## Caenorhabditis elegans ebp-2 – Microtubule End Binding Protein [Q9XXA2]

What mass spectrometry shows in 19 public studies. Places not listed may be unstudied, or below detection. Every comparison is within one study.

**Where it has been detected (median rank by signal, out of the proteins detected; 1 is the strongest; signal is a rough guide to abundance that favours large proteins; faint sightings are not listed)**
  embryo; no. 610 of 1900 (1 study)
  whole animal; no. 1000 of 4300 (3 studies, 940 to 1400)
  whole organism; no. 1200 of 4100 (6 studies, 890 to 1400)
  dauer larva; no. 1100 of 3100 (1 study)
  whole body; no. 1600 of 5100 (5 studies, 760 to 2500)
  gonad; no. 1400 of 2500 (1 study)
  young adult; no. 2100 of 5200 (2 studies, 1800 to 2500)
  larva; no. 1700 of 3300 (1 study)

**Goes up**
  daf-2(e1370) vs wild type, both at day 15 of adulthood, in whole adult C. elegans worms: 1.6× (n=4)

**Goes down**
  L3 larvae (exiting dauer) vs dauer larvae, in whole daf-2(e1370) mutant Caenorhabditis elegans larvae: 4.1× (n=3)

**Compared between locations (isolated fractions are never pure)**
  gonad vs intestine, single-worm tissue, in Caenorhabditis elegans: 8× higher (n=6)
  gonad vs intestine, tissue pooled from five worms, in Caenorhabditis elegans: 7.1× higher (n=4)